== Ring finger protein 214 (RNF214) in Sus scrofa ==

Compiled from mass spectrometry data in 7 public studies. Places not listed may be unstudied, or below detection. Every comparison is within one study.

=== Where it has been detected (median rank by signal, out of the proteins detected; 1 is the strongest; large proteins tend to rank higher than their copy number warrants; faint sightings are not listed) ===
granulosa cells — no. 1700 of 4300 (1 study)
IPEC-J2 cells — no. 1200 of 2000 (1 study)
cerebral cortex — no. 2300 of 4600 (1 study)
caudate nucleus — no. 2800 of 5100 (1 study)
pancreatic ductal organoids — no. 3800 of 8300 (1 study)
left ventricle — no. 3300 of 5000 (1 study)
pancreas — no. 3900 of 6500 (2 studies, 3700 to 4100)
right ventricle — no. 3500 of 5000 (1 study)